Title: Pseudomonas aeruginosa Putative iron transport system substrate-binding protein (PA14_26390)

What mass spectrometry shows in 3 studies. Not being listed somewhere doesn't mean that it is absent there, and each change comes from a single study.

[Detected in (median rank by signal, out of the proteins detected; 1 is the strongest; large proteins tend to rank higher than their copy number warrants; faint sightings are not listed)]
- pellicle biofilm  no. 580 of 1800 (1 study)

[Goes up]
- 10 µM calprotectin vs untreated, in Pseudomonas aeruginosa PA14 cells grown in metal-replete chemically defined medium: 4-fold (n=5)
- nutrient-replete growth vs 48 h nitrogen starvation, in Pseudomonas aeruginosa UCBPP-PA14 cells in MOPS minimal medium: 2.2-fold (n=4)